Dnaaf10 (Dynein axonemal assembly factor 10), Mus musculus

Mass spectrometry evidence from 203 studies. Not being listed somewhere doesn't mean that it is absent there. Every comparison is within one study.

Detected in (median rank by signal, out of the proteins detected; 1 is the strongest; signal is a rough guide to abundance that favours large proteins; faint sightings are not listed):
NSC-34 cells — no. 1100 of 6300 (1 study)
N9 microglia — no. 1500 of 6300 (1 study)
B16-F10 cells — no. 1600 of 7400 (1 study)
round spermatids — no. 1700 of 6100 (2 studies, 1100 to 2200)
lymph node T cells — no. 1900 of 7000 (1 study)
blood myeloid cells — no. 1800 of 6000 (1 study)
Hepa 1-6 cells — no. 2100 of 7800 (1 study)
cortical astrocytes — no. 2100 of 6500 (1 study)
B16 cells — no. 1900 of 5600 (1 study)
LLC cells — no. 2000 of 5500 (1 study)
IMG microglial cells — no. 2400 of 7700 (2 studies, 2000 to 2800)
testis — no. 2300 of 6600 (6 studies, 1700 to 4800)
MH22a cells — no. 2300 of 6300 (1 study)
blood progenitor cells — no. 2700 of 8300 (1 study)
somites — no. 2600 of 7500 (1 study)
naive CD4+ T cells — no. 2000 of 4500 (1 study)
gastruloids — no. 2100 of 5000 (1 study)
mIMCD-3 cells — no. 2200 of 5100 (2 studies, 1900 to 2400)
E0771 cells — no. 2400 of 6000 (1 study)
preCFU-E bone marrow progenitors — no. 2100 of 4400 (1 study)
spermatogonia — no. 2400 of 5900 (2 studies, 2400 to 2500)
cancer-associated fibroblasts — no. 2400 of 5500 (1 study)
retinal progenitor cells — no. 2200 of 4700 (1 study)
spermatocytes — no. 2700 of 7000 (1 study)
immortalized bone marrow-derived macrophages — no. 2400 of 5400 (2 studies, 2200 to 2700)
tenocytes — no. 2600 of 6200 (1 study)
head — no. 2500 of 5800 (1 study)
Pfa1 cells — no. 2200 of 4100 (1 study)
embryonic stem cells — no. 2400 of 5000 (23 studies, middle half 2100 to 2800)
embryo — no. 2600 of 5700 (1 study)
posterior presomitic mesoderm — no. 3000 of 7400 (1 study)
Th2 cells — no. 2900 of 7200 (2 studies, 2900 to 3000)
pancreatic cancer organoids — no. 2500 of 5100 (1 study)
Th17 cells — no. 2000 of 3100 (1 study)
anterior presomitic mesoderm — no. 3000 of 7500 (1 study)
cortical cultures (Mus musculus with Human alphaherpesvirus 1) — no. 2300 of 4100 (1 study)
preMegE bone marrow progenitors — no. 2300 of 4200 (1 study)
embryonic fibroblasts — no. 2900 of 6800 (14 studies, middle half 2400 to 4200)
neuroblastoma tumor — no. 3200 of 8200 (2 studies, 2700 to 3700)
primary myoblasts — no. 2800 of 6000 (1 study)
spinal cord neural stem cells — no. 2600 of 5400 (1 study)
T cells — no. 3000 of 6800 (2 studies, 2600 to 3300)
microglia — no. 3400 of 8500 (2 studies, 1600 to 5100)
small cell lung cancer cells — no. 2800 of 5700 (1 study)
CD8+ T cells — no. 3000 of 6800 (10 studies, middle half 2700 to 3800)
activated B cells — no. 3200 of 7800 (2 studies, 2800 to 3700)
cortical cultures — no. 2400 of 4200 (1 study)
iKras PDAC cells — no. 2600 of 5100 (1 study)
BV-2 cells — no. 3200 of 7100 (2 studies, 2900 to 3500)
gonadal adipose tissue — no. 3100 of 6400 (1 study)
LM3 cells — no. 2900 of 5800 (1 study)
neocortex — no. 2800 of 5100 (1 study)
NIH-3T3 cells — no. 3200 of 6800 (3 studies, 3100 to 3400)
bone marrow — no. 3400 of 7600 (2 studies, 3100 to 3800)
MEF cells — no. 2800 of 5100 (1 study)
lung fibroblasts — no. 3300 of 7100 (1 study)
activated CD4+ T cells — no. 2700 of 4600 (2 studies, 2600 to 2800)
cytotoxic T cells — no. 3300 of 6700 (4 studies, 2800 to 3400)
CD4+ T cells — no. 3300 of 6600 (6 studies, 2800 to 3900)
pluripotent stem cells — no. 3400 of 7000 (1 study)
RAW264.7 cells — no. 3000 of 5300 (3 studies, 2700 to 3500)
spinal cord stem cell cultures — no. 3600 of 7700 (1 study)
forebrain — no. 3600 of 7600 (1 study)
BMA3.1A7 cells — no. 3100 of 5500 (1 study)
subcutaneous white adipose tissue — no. 3300 of 6100 (1 study)
J774A.1 cells — no. 3200 of 5900 (1 study)
immortalized macrophages — no. 3000 of 4900 (1 study)
jejunum — no. 3700 of 7600 (2 studies, 2700 to 4700)
CGR8 cells — no. 3300 of 6000 (1 study)
embryo head — no. 3700 of 7400 (1 study)
ovary — no. 3700 of 6900 (2 studies, 3300 to 4100)
thymus — no. 3900 of 7900 (2 studies, 3300 to 4600)
kidney medullary cells — no. 2900 of 4200 (1 study)
naive CD8+ T cells — no. 3100 of 4700 (2 studies, 2700 to 3500)
cardiac outflow tract — no. 3600 of 6200 (1 study)
ML-1 cells — no. 3800 of 7000 (1 study)
bone marrow-derived macrophages — no. 4100 of 7800 (3 studies, 3200 to 5600)
C2C12 cells — no. 3600 of 6100 (2 studies, 3000 to 4200)
small intestine — no. 3600 of 6000 (2 studies, 2800 to 4500)
spleen — no. 4200 of 8200 (6 studies, 3200 to 5900)
hematopoietic progenitor cells — no. 3800 of 6600 (1 study)
B cells — no. 3900 of 6800 (2 studies, 3700 to 4100)
podocytes — no. 4100 of 7400 (1 study)
heart left ventricle — no. 3500 of 5100 (1 study)
spinal cord macrophages — no. 4400 of 8400 (1 study)
large intestine — no. 4100 of 7300 (1 study)
liver — no. 4100 of 6800 (13 studies, middle half 3600 to 4700)
pancreas — no. 4300 of 7400 (2 studies, 4200 to 4400)
cortical neurons — no. 3900 of 6200 (2 studies, 3800 to 4100)
γδT17 cells — no. 3900 of 6100 (1 study)
colon — no. 4900 of 9400 (2 studies, 4300 to 5500)
skeletal muscle — no. 4100 of 6500 (3 studies, 2600 to 5300)
kidney — no. 4400 of 7700 (6 studies, 3800 to 7100)
hepatoma cells — no. 4700 of 8600 (1 study)
striatum — no. 4400 of 7700 (2 studies, 4100 to 4800)
adipose tissue — no. 4100 of 6500 (1 study)
lung — no. 4800 of 8200 (6 studies, 3100 to 5700)
pancreatic cancer cells — no. 4500 of 7100 (1 study)
embryonic cerebral cortex — no. 4200 of 6200 (2 studies, 3600 to 4800)
MIN6 cells — no. 4900 of 8300 (1 study)
heart — no. 4200 of 6000 (3 studies, 2700 to 4700)
glomeruli — no. 5300 of 9700 (1 study)
kidney glomerulus — no. 5000 of 8800 (1 study)
brown adipose tissue — no. 4200 of 6100 (3 studies, 3500 to 5100)
thoracic aorta — no. 4800 of 7900 (1 study)
primary neurons — no. 5300 of 9200 (1 study)
muscle stem cells — no. 4600 of 6900 (1 study)
cultured microglia — no. 4600 of 7000 (1 study)
retina — no. 4600 of 6700 (4 studies, 3300 to 5100)
stomach — no. 5100 of 7700 (3 studies, 4000 to 5200)
subcutaneous adipose tissue — no. 5500 of 8700 (1 study)
intestine — no. 5300 of 8000 (1 study)
intestinal epithelial cells — no. 5100 of 7300 (1 study)
visceral adipose tissue — no. 5600 of 8700 (1 study)
colon epithelial cells — no. 5300 of 7700 (1 study)
brain — no. 5400 of 7800 (3 studies, 5100 to 5800)
fibroblasts — no. 5600 of 7900 (1 study)

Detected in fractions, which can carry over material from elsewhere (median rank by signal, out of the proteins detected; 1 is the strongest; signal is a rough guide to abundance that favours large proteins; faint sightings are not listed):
stem cells, chromatin — no. 1100 of 4300 (1 study)
brain microvessels, microvascular fragments — no. 1600 of 9100 (1 study)
bone marrow, cytoplasm — no. 1700 of 8000 (1 study)

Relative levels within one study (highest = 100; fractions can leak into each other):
BV-2 cells 100, cultured microglia 23, microglia 19
small intestine 100, heart 88, liver 86, gonadal adipose tissue 82, down to brain 35

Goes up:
LPS + IL-4 stimulation vs naive — primary B cells from mouse lymph nodes, activated in culture — 1.6-fold (n=3)
anti-CD40 + IL-4 (40 h) vs naive — B cells purified from lymph nodes of adult C57BL/6 mice — 2.1-fold (n=3)
anti-IgM (40 h) vs naive — B cells purified from lymph nodes of adult C57BL/6 mice — 1.7-fold (n=3)
anti-IgM + anti-CD40 (40 h) vs naive — B cells purified from lymph nodes of adult C57BL/6 mice — 1.9-fold (n=3)
anti-IgM + anti-CD40 + IL-4 (40 h) vs naive — B cells purified from lymph nodes of adult C57BL/6 mice — 2.2-fold (n=3)
anti-IgM + IL-4 (40 h) vs naive — B cells purified from lymph nodes of adult C57BL/6 mice — 1.9-fold (n=3)
CD3/CD28 stimulation for 48 h vs not stimulated, Foxk1 knockout — CD8+ T cells from wild-type mice — 1.9-fold (n=4)
Ypel5 conditional knockout vs wild type — sorted blood reticulocytes of mice — 1.6-fold (n=3)
spared nerve injury vs sham surgery, 14 days after — sciatic nerve of 4-week-old female mice — quantified only in female 4w SNI d14 (n=5)
cold (5 °C) vs thermoneutral (30 °C), 3 weeks — subcutaneous white adipose tissue of male C57BL/6J mice — 1.5-fold (n=5)

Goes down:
Myc knockout vs control — splenic follicular B cells from mice, sorted and activated in culture with anti-IgM and IL-4 for 24 h — 1.5-fold (n=3)
CYLD-deficient vs wild-type, day 4 of reprogramming — mouse embryonic fibroblasts and early iPSC colonies during reprogramming with Yamanaka factors — 1.6-fold (n=3)
72 h vs 0 h — mouse embryonic stem cell-derived gastruloids — 1.7-fold (n=3)
96 h vs 0 h — mouse embryonic stem cell-derived gastruloids — 1.8-fold (n=3)
120 h vs 0 h — mouse embryonic stem cell-derived gastruloids — 1.7-fold (n=3)
LPS vs untreated, in ROSA control knockout cells — RAW264.7-Dox-Cas9 mouse macrophage cells with Cas9 induced by doxycycline — 1.6-fold (n=3)

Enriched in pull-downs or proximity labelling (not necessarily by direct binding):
anti-RNAPII pull-down vs IgG control, DMSO-treated cells — immunoprecipitates from mouse DPY30-mAID embryonic stem cells — 5.9-fold (n=3)
anti-RNAPII pull-down vs IgG control, auxin-treated cells (8 h) — immunoprecipitates from mouse DPY30-mAID embryonic stem cells — 5.1-fold (n=3)
wild-type Cplx4 peptide pull-down vs SNARE-binding-deficient mutant Cplx4 peptide pull-down — Cplx4 peptide affinity purifications from detergent extracts of adult mouse retina — 6.3-fold (n=6, technical repeats)
PP1γ antibody pull-down vs IgG control — anti-PP1γ immunoprecipitation from testis of adult C57BL/6 mice — quantified only in PP1γ IP (n=3)

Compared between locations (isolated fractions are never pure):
MoVes vs large EVs — extracellular vesicles from mouse 4T1 breast cancer cells — 2-fold lower (n=3)
nucleus vs cytosol — mouse neural stem cells — 1.7-fold lower (n=4)
pDC vs cDC1 — Mus musculus — 4.4-fold higher (n=4)